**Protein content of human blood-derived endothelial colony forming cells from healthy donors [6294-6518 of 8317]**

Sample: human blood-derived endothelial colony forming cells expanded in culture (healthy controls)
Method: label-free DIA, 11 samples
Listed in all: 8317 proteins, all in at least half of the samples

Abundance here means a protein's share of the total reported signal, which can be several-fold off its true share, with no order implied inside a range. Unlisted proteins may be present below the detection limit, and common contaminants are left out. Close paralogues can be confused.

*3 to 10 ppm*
gene,protein_name
ABCB1,ATP-dependent translocase ABCB1
ABCD4,Lysosomal cobalamin transporter ABCD4
ACAD10,Acyl-CoA dehydrogenase family member 10
ACP6,Lysophosphatidic acid phosphatase type 6
AIRIM,AFG2-interacting ribosome maturation factor
ALPK3,Alpha-protein kinase 3
ANKRD40,Ankyrin repeat domain-containing protein 40
AP4E1,AP-4 complex subunit epsilon-1
APOBEC3F,DNA dC->dU-editing enzyme APOBEC-3F
ARHGAP21,Rho GTPase-activating protein 21
ARL6,ADP-ribosylation factor-like protein 6
ARRB2,Beta-arrestin-2
ARSL,Arylsulfatase L
ATAT1,Alpha-tubulin N-acetyltransferase 1
ATF6B,Cyclic AMP-dependent transcription factor ATF-6 beta
ATF7,Cyclic AMP-dependent transcription factor ATF-7
ATP13A2,Polyamine-transporting ATPase 13A2
ATP7A,Copper-transporting ATPase 1
ATXN1L,Ataxin-1-like
BAG4,BAG family molecular chaperone regulator 4
BAP1,Ubiquitin carboxyl-terminal hydrolase BAP1
BCL7B,B-cell CLL/lymphoma 7 protein family member B
BRD2,Bromodomain-containing protein 2
BRD7,Bromodomain-containing protein 7
BTBD9,BTB/POZ domain-containing protein 9
BUD13,BUD13 homolog
C11orf96,Uncharacterized protein C11orf96
C1orf226,Uncharacterized protein C1orf226
C1QTNF3,Complement C1q tumor necrosis factor-related protein 3
CA13,Carbonic anhydrase 13
CASC3,Protein CASC3
CBS,Cystathionine beta-synthase
CBX6,Chromobox protein homolog 6
CCDC106,Coiled-coil domain-containing protein 106
CCDC80,Coiled-coil domain-containing protein 80
CCDC85C,Coiled-coil domain-containing protein 85C
CDH2,Cadherin-2
CDKN2C,Cyclin-dependent kinase 4 inhibitor C
CEACAM1,Cell adhesion molecule CEACAM1
CERS6,Ceramide synthase 6
CHKA,Choline kinase alpha
CMTR2,Cap-specific mRNA (nucleoside-2'-O-)-methyltransferase 2
COP1,E3 ubiquitin-protein ligase COP1
COQ5,"2-methoxy-6-polyprenyl-1,4-benzoquinol methylase, mitochondrial"
COQ7,"NADPH-dependent 3-demethoxyubiquinone 3-hydroxylase, mitochondrial"
CRTC3,CREB-regulated transcription coactivator 3
DCAF6,DDB1- and CUL4-associated factor 6
DCUN1D4,DCN1-like protein 4
DDR2,Discoidin domain-containing receptor 2
DDX28,Probable ATP-dependent RNA helicase DDX28
DDX60L,Probable ATP-dependent RNA helicase DDX60-like
DENND6A,Protein DENND6A
DHX40,Probable ATP-dependent RNA helicase DHX40
DLG5,Disks large homolog 5
DOK3,Docking protein 3
DPH2,2-(3-amino-3-carboxypropyl)histidine synthase subunit 2
DUSP11,RNA/RNP complex-1-interacting phosphatase
EBAG9,Receptor-binding cancer antigen expressed on SiSo cells
EHBP1,EH domain-binding protein 1
EID2,EP300-interacting inhibitor of differentiation 2
ENGASE,Cytosolic endo-beta-N-acetylglucosaminidase
ETFRF1,Electron transfer flavoprotein regulatory factor 1
ETS1,Protein C-ets-1
EVI5,Ecotropic viral integration site 5 protein homolog
EYA3,Protein phosphatase EYA3
FAM174A,Membrane protein FAM174A
FAM222B,Protein FAM222B
FAM8A1,Protein FAM8A1
FBXL12,F-box/LRR-repeat protein 12
FBXL15,F-box/LRR-repeat protein 15
FBXO11,F-box only protein 11
FBXO28,F-box only protein 28
FBXO44,F-box only protein 44
FIG4,Polyphosphoinositide phosphatase
FMNL1,Formin-like protein 1
FOXJ3,Forkhead box protein J3
FRA10AC1,Protein FRA10AC1
GAB1,GRB2-associated-binding protein 1
GIPC3,PDZ domain-containing protein GIPC3
GJA5,Gap junction alpha-5 protein
GMIP,GEM-interacting protein
GRAMD4,GRAM domain-containing protein 4
GRID2,"Glutamate receptor ionotropic, delta-2"
GTF2A2,Transcription initiation factor IIA subunit 2
HDAC8,Histone deacetylase 8
HDDC3,"Guanosine-3',5'-bis(diphosphate) 3'-pyrophosphohydrolase MESH1"
HEATR5A,HEAT repeat-containing protein 5A
HELZ,Probable helicase with zinc finger domain
IBTK,Inhibitor of Bruton tyrosine kinase
ICA1,Islet cell autoantigen 1
IL33,Interleukin-33
IRAK1,Interleukin-1 receptor-associated kinase 1
ITGB2,Integrin beta-2
KALRN,Kalirin
KAT7,Histone acetyltransferase KAT7
KBTBD11,Kelch repeat and BTB domain-containing protein 11
KLHL36,Kelch-like protein 36
KNOP1,Lysine-rich nucleolar protein 1
LDB1,LIM domain-binding protein 1
LHPP,Phospholysine phosphohistidine inorganic pyrophosphate phosphatase
LONP2,"Lon protease homolog 2, peroxisomal"
LRCH2,Leucine-rich repeat and calponin homology domain-containing protein 2
LRRC58,Leucine-rich repeat-containing protein 58
LRRC8D,Volume-regulated anion channel subunit LRRC8D
MAGI3,"Membrane-associated guanylate kinase, WW and PDZ domain-containing protein 3"
MAML2,Mastermind-like protein 2
MAP3K20,Mitogen-activated protein kinase kinase kinase 20
MARF1,Meiosis regulator and mRNA stability factor 1
MAU2,MAU2 chromatid cohesion factor homolog
MEF2C,Myocyte-specific enhancer factor 2C
MEGF9,Multiple epidermal growth factor-like domains protein 9
MET,Hepatocyte growth factor receptor
METTL15,12S rRNA N(4)-cytidine methyltransferase METTL15
MICB,MHC class I polypeptide-related sequence B
MMAA,"Methylmalonic aciduria type A protein, mitochondrial"
MOB3A,MOB kinase activator 3A
MORF4L2,Mortality factor 4-like protein 2
MTCL1,Microtubule cross-linking factor 1
MTCL2,Microtubule cross-linking factor 2
MTHFSD,Methenyltetrahydrofolate synthase domain-containing protein
MTX3,Metaxin-3
MYZAP,Myocardial zonula adherens protein
NBL1,Neuroblastoma suppressor of tumorigenicity 1
NCKAP5L,Nck-associated protein 5-like
NDUFAF1,"Complex I intermediate-associated protein 30, mitochondrial"
NKAP,NF-kappa-B-activating protein
NME4,"Nucleoside diphosphate kinase, mitochondrial"
NR2C2,Nuclear receptor subfamily 2 group C member 2
NSD2,Histone-lysine N-methyltransferase NSD2
NSMCE2,E3 SUMO-protein ligase NSE2
NSMCE3,Non-structural maintenance of chromosomes element 3 homolog
NUDT8,Mitochondrial coenzyme A diphosphatase NUDT8
OAS2,2'-5'-oligoadenylate synthase 2
OGFRL1,Opioid growth factor receptor-like protein 1
P4HTM,Transmembrane prolyl 4-hydroxylase
PANK2,"Pantothenate kinase 2, mitochondrial"
PARG,Poly(ADP-ribose) glycohydrolase
PBLD,Phenazine biosynthesis-like domain-containing protein
PDGFA,Platelet-derived growth factor subunit A
PDZD11,PDZ domain-containing protein 11
PI4K2B,Phosphatidylinositol 4-kinase type 2-beta
PKN3,Serine/threonine-protein kinase N3
POGK,Pogo transposable element with KRAB domain
POLA2,DNA polymerase alpha subunit B
POLE4,DNA polymerase epsilon subunit 4
POLR1H,DNA-directed RNA polymerase I subunit RPA12
PRMT7,Protein arginine N-methyltransferase 7
PTPMT1,Phosphatidylglycerophosphatase and protein-tyrosine phosphatase 1
RAB30,Ras-related protein Rab-30
RBSN,Rabenosyn-5
RC3H1,Roquin-1
RELB,Transcription factor RelB
RERE,Arginine-glutamic acid dipeptide repeats protein
RIT1,GTP-binding protein Rit1
RNF13,E3 ubiquitin-protein ligase RNF13
RNF166,E3 ubiquitin-protein ligase RNF166
RNF41,E3 ubiquitin-protein ligase NRDP1
RPS6KB2,Ribosomal protein S6 kinase beta-2
RPUSD2,Pseudouridylate synthase RPUSD2
RSBN1,Lysine-specific demethylase 9
RXRB,Retinoic acid receptor RXR-beta
RYBP,RING1 and YY1-binding protein
SDC1,Syndecan-1
SDC4,Syndecan-4
SECISBP2L,Selenocysteine insertion sequence-binding protein 2-like
SELENOW,Selenoprotein W
SEMA3G,Semaphorin-3G
SEPSECS,O-phosphoseryl-tRNA(Sec) selenium transferase
SESN3,Sestrin-3
SGF29,SAGA-associated factor 29
SH2B1,SH2B adapter protein 1
SIRT6,NAD-dependent protein deacylase sirtuin-6
SLC18B1,MFS-type transporter SLC18B1
SLC23A2,Solute carrier family 23 member 2
SLC25A30,Kidney mitochondrial carrier protein 1
SLC25A40,Mitochondrial glutathione transporter SLC25A40
SLC26A11,Sodium-independent sulfate anion transporter
SLC37A4,Glucose-6-phosphate exchanger SLC37A4
SLC38A9,Neutral amino acid transporter 9
SLC9A7,Sodium/hydrogen exchanger 7
SLU7,Pre-mRNA-splicing factor SLU7
SMC5,Structural maintenance of chromosomes protein 5
SNX14,Sorting nexin-14
SNX16,Sorting nexin-16
SNX30,Sorting nexin-30
SPG11,Spatacsin
SPHK2,Sphingosine kinase 2
ST7,Suppressor of tumorigenicity 7 protein
STAB2,Stabilin-2
STARD5,StAR-related lipid transfer protein 5
SUMO3,Small ubiquitin-related modifier 3
SYNC,Syncoilin
SYT11,Synaptotagmin-11
TAF1,Transcription initiation factor TFIID subunit 1
TAF4,Transcription initiation factor TFIID subunit 4
TBC1D7,TBC1 domain family member 7
TBC1D8,TBC1 domain family member 8
TBC1D8B,TBC1 domain family member 8B
TCTN2,Tectonic-2
TDRD3,Tudor domain-containing protein 3
TEFM,"Transcription elongation factor, mitochondrial"
TLCD3A,TLC domain-containing protein 3A
TLE2,Transducin-like enhancer protein 2
TMEM115,Transmembrane protein 115
TMEM219,Insulin-like growth factor-binding protein 3 receptor
TMEM51,Transmembrane protein 51
TNFAIP1,BTB/POZ domain-containing adapter for CUL3-mediated RhoA degradation protein 2
TNFRSF10D,Tumor necrosis factor receptor superfamily member 10D
TNIP2,TNFAIP3-interacting protein 2
TOP3A,DNA topoisomerase 3-alpha
TRIM46,Tripartite motif-containing protein 46
TRIT1,tRNA dimethylallyltransferase
TRNAU1AP,tRNA selenocysteine 1-associated protein 1
TSC22D3,TSC22 domain family protein 3
UIMC1,BRCA1-A complex subunit RAP80
ULK1,Serine/threonine-protein kinase ULK1
WSCD1,Sialate:O-sulfotransferase 1
ZDHHC14,Palmitoyltransferase ZDHHC14
ZFY/ZFX,Zinc finger Y-chromosomal protein
ZMYND11,Zinc finger MYND domain-containing protein 11
ZNF330,Zinc finger protein 330
ZNF521,Zinc finger protein 521
ZNF593,Zinc finger protein 593
ZNFX1,NFX1-type zinc finger-containing protein 1
ZYG11B,Protein zyg-11 homolog B